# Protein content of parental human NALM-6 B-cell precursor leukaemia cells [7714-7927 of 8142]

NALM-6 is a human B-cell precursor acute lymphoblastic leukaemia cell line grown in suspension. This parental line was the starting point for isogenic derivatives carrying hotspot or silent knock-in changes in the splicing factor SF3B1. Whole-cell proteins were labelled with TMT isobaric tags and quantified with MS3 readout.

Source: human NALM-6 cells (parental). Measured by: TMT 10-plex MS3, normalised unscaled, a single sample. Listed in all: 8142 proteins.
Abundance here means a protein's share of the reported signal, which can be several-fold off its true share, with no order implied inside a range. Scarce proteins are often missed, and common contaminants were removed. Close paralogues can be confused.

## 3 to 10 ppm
symbol,protein
AC092329.3,
AC138696.1,
ACAP3,"Arf-GAP with coiled-coil, ANK repeat and PH domain-containing protein 3"
ACSL6,Long-chain-fatty-acid--CoA ligase 6
AKR1C3,Aldo-keto reductase family 1 member C3
AL049629.2,CD59 glycoprotein
ALAS2,"5-aminolevulinate synthase, erythroid-specific, mitochondrial"
ANAPC11,Anaphase-promoting complex subunit 11
ANKRD10,Ankyrin repeat domain-containing protein 10
ANKRD13D,Ankyrin repeat domain-containing protein 13D
ANPEP,Aminopeptidase N
ANTXR1,Anthrax toxin receptor 1
ARHGAP23,Rho GTPase-activating protein 23
ARHGEF10,Rho guanine nucleotide exchange factor 10
ARL5B,ADP-ribosylation factor-like protein 5B
ATF3,Cyclic AMP-dependent transcription factor ATF-3
ATG16L2,Protein Atg16l2
AUTS2,Autism susceptibility gene 2 protein
BCLAF3,BCLAF1 and THRAP3 family member 3
BTN2A1,Butyrophilin subfamily 2 member A1
BTRC,F-box/WD repeat-containing protein 1A
C19orf12,Protein C19orf12
C2CD3,C2 domain-containing protein 3
C5orf34,Uncharacterized protein C5orf34
C7orf49,chromosome 7 open reading frame 49
CABLES2,CDK5 and ABL1 enzyme substrate 2
CARD6,Caspase recruitment domain-containing protein 6
CBX6,Chromobox protein homolog 6
CCDC168,Leucine-rich repeat transmembrane protein CCDC168
CCSAP,"Centriole, cilia and spindle-associated protein"
CDKN1A,Cyclin-dependent kinase inhibitor 1
CDKN2D,Cyclin-dependent kinase 4 inhibitor D
CEP162,Centrosomal protein of 162 kDa
CES2,Cocaine esterase
CNN1,Calponin-1
CNOT6,CCR4-NOT transcription complex subunit 6
COLEC11,Collectin-11
COQ4,"Ubiquinone biosynthesis protein COQ4 homolog, mitochondrial"
CST3,Cystatin-C
DALRD3,DALR anticodon-binding domain-containing protein 3
DCAF4,DDB1- and CUL4-associated factor 4
DCUN1D4,DCN1-like protein 4
DDR1,Epithelial discoidin domain-containing receptor 1
DGCR2,Integral membrane protein DGCR2/IDD
DISC1,Disrupted in schizophrenia 1 protein
DLG4,Disks large homolog 4
DLK1,Protein delta homolog 1
DOK2,Docking protein 2
DRAM2,DNA damage-regulated autophagy modulator protein 2
DUSP7,Dual specificity protein phosphatase 7
DYSF,Dysferlin
EGFL7,Epidermal growth factor-like protein 7
FAM109B,family with sequence similarity 109 member B
FAM171A2,Protein FAM171A2
FAM210B,"Protein FAM210B, mitochondrial"
FAM222B,Protein FAM222B
FAM241B,Protein FAM241B
FAN1,Fanconi-associated nuclease 1
FBLN1,Fibulin-1
FBXL8,F-box/LRR-repeat protein 8
FBXW5,F-box/WD repeat-containing protein 5
FEM1A,Protein fem-1 homolog A
GALNT4,Polypeptide N-acetylgalactosaminyltransferase 4
GATA2,Endothelial transcription factor GATA-2
GCHFR,GTP cyclohydrolase 1 feedback regulatory protein
GDF15,Growth/differentiation factor 15
GGACT,Gamma-glutamylaminecyclotransferase
GGT1,Glutathione hydrolase 1 proenzyme
GJC1,Gap junction gamma-1 protein
GPATCH3,G patch domain-containing protein 3
GPD1,"Glycerol-3-phosphate dehydrogenase [NAD(+)], cytoplasmic"
HDAC4,Histone deacetylase 4
HMX3,Homeobox protein HMX3
ICAM5,Intercellular adhesion molecule 5
IFT52,Intraflagellar transport protein 52 homolog
KANK1,KN motif and ankyrin repeat domain-containing protein 1
KIAA1147,
KIAA1958,Uncharacterized protein KIAA1958
KLHL15,Kelch-like protein 15
LAGE3,EKC/KEOPS complex subunit LAGE3
LAPTM4A,Lysosomal-associated transmembrane protein 4A
LEPROT,Leptin receptor gene-related protein
LONRF2,LON peptidase N-terminal domain and RING finger protein 2
LPIN1,Phosphatidate phosphatase LPIN1
LRRK1,Leucine-rich repeat serine/threonine-protein kinase 1
MCF2L2,Probable guanine nucleotide exchange factor MCF2L2
MEIOB,Meiosis-specific with OB domain-containing protein
MFAP3,Microfibril-associated glycoprotein 3
MFSD6,Major facilitator superfamily domain-containing protein 6
MICB,MHC class I polypeptide-related sequence B
MINDY1,Ubiquitin carboxyl-terminal hydrolase MINDY-1
MMP24OS,Protein MMP24OS
MSANTD4,Myb/SANT-like DNA-binding domain-containing protein 4
MT-ND5,NADH-ubiquinone oxidoreductase chain 5
MTERF2,"Transcription termination factor 2, mitochondrial"
MZT2A,Mitotic-spindle organizing protein 2A
NACA2,Nascent polypeptide-associated complex subunit alpha-2
NAP1L5,Nucleosome assembly protein 1-like 5
NEFH,Neurofilament heavy polypeptide
NEK3,Serine/threonine-protein kinase Nek3
NR2C1,Nuclear receptor subfamily 2 group C member 1
NRBP2,Nuclear receptor-binding protein 2
ORAI2,Protein orai-2
P4HTM,Transmembrane prolyl 4-hydroxylase
PACSIN1,Protein kinase C and casein kinase substrate in neurons protein 1
PAPD7,"poly(A) RNA polymerase D7, non-canonical"
PDE4A,"3',5'-cyclic-AMP phosphodiesterase 4A"
PICK1,PRKCA-binding protein
PIGL,N-acetylglucosaminyl-phosphatidylinositol de-N-acetylase
PKD2,Polycystin-2
PLEKHG2,Pleckstrin homology domain-containing family G member 2
PLPP6,Polyisoprenoid diphosphate/phosphate phosphohydrolase PLPP6
PLTP,Phospholipid transfer protein
PON2,Serum paraoxonase/arylesterase 2
PPIC,Peptidyl-prolyl cis-trans isomerase C
PPP1R16A,Protein phosphatase 1 regulatory subunit 16A
PRUNE2,Protein prune homolog 2
RAB11FIP5,Rab11 family-interacting protein 5
RABAC1,Prenylated Rab acceptor protein 1
RAC3,Ras-related C3 botulinum toxin substrate 3
RBM20,RNA-binding protein 20
RBM47,RNA-binding protein 47
RCN3,Reticulocalbin-3
RGS3,Regulator of G-protein signaling 3
RIMKLB,Beta-citrylglutamate synthase B
RNF115,E3 ubiquitin-protein ligase RNF115
RNF6,E3 ubiquitin-protein ligase RNF6
RNFT2,E3 ubiquitin-protein ligase RNFT2
RPP25,Ribonuclease P protein subunit p25
RTN2,Reticulon-2
RTN4R,Reticulon-4 receptor
S100PBP,S100P-binding protein
SAGE1,Sarcoma antigen 1
SBNO2,Protein strawberry notch homolog 2
SCML4,Sex comb on midleg-like protein 4
SEC61G,Protein transport protein Sec61 subunit gamma
SH2B3,SH2B adapter protein 3
SIAH2,E3 ubiquitin-protein ligase SIAH2
SLC19A2,Thiamine transporter 1
SLC25A52,Mitochondrial nicotinamide adenine dinucleotide transporter SLC25A52
SLC2A4,"Solute carrier family 2, facilitated glucose transporter member 4"
SLC39A3,Zinc transporter ZIP3
SLC41A3,Solute carrier family 41 member 3
SLX4IP,Protein SLX4IP
SNX19,Sorting nexin-19
STAR,"Steroidogenic acute regulatory protein, mitochondrial"
STC2,Stanniocalcin-2
SULT1A1,Sulfotransferase 1A1
SYS1,Protein SYS1 homolog
TANC1,Protein TANC1
TCTEX1D2,Tctex1 domain containing 2
TEAD4,Transcriptional enhancer factor TEF-3
TFPT,TCF3 fusion partner
TMEM106C,Transmembrane protein 106C
TMEM14C,Transmembrane protein 14C
TMEM256,Transmembrane protein 256
TMEM268,Transmembrane protein 268
TNFAIP8L1,Tumor necrosis factor alpha-induced protein 8-like protein 1
TOM1L1,TOM1-like protein 1
TPGS1,Tubulin polyglutamylase complex subunit 1
TRIM13,E3 ubiquitin-protein ligase TRIM13
TUBA3E,Tubulin alpha-3E chain
TULP3,Tubby-related protein 3
TUSC2,Tumor suppressor candidate 2
TXLNB,Beta-taxilin
UBE2E3,Ubiquitin-conjugating enzyme E2 E3
UBE2Q2,Ubiquitin-conjugating enzyme E2 Q2
UBXN10,UBX domain-containing protein 10
USP9Y,Ubiquitin carboxyl-terminal hydrolase 9Y
UVSSA,UV-stimulated scaffold protein A
VDR,Vitamin D3 receptor
WDR53,WD repeat-containing protein 53
XRCC2,DNA repair protein XRCC2
ZBED6,Zinc finger BED domain-containing protein 6
ZBTB12,Zinc finger and BTB domain-containing protein 12
ZC3H11B,Zinc finger CCCH domain-containing protein 11B
ZDHHC4,Palmitoyltransferase ZDHHC4
ZGRF1,5'-3' DNA helicase ZGRF1
ZNF202,Zinc finger protein 202
ZNF212,Zinc finger protein 212
ZNF219,Zinc finger protein 219
ZNF250,Zinc finger protein 250
ZNF419,Zinc finger protein 419
ZNF480,Zinc finger protein 480
ZNF529,Zinc finger protein 529
ZNF614,Zinc finger protein 614
ZNF692,Zinc finger protein 692
ZNF696,Zinc finger protein 696
ZNF697,Zinc finger protein 697
ZNF77,Zinc finger protein 77
ZSCAN26,Zinc finger and SCAN domain-containing protein 26
ZSCAN31,Zinc finger and SCAN domain-containing protein 31
ZSCAN5A,Zinc finger and SCAN domain-containing protein 5A

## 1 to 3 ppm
gene name,name
ADCY9,Adenylate cyclase type 9
ATF6,Cyclic AMP-dependent transcription factor ATF-6 alpha
CCNQ,Cyclin-Q
FOXL2,Forkhead box protein L2
GAS2L1,GAS2-like protein 1
IMPACT,Protein IMPACT
MECOM,Histone-lysine N-methyltransferase MECOM
N4BP2L1,NEDD4-binding protein 2-like 1
NIPA2,Magnesium transporter NIPA2
PEX7,Peroxisomal targeting signal 2 receptor
PIGB,"GPI alpha-1,2-mannosyltransferase 3"
PLCXD1,PI-PLC X domain-containing protein 1
PSD3,PH and SEC7 domain-containing protein 3
QSOX1,Sulfhydryl oxidase 1
RUSC2,AP-4 complex accessory subunit RUSC2
SGK3,Serine/threonine-protein kinase Sgk3
SLC25A39,Mitochondrial glutathione transporter SLC25A39
ZBTB45,Zinc finger and BTB domain-containing protein 45
ZNF263,Zinc finger protein 263
ZNF562,Zinc finger protein 562
ZSWIM1,Zinc finger SWIM domain-containing protein 1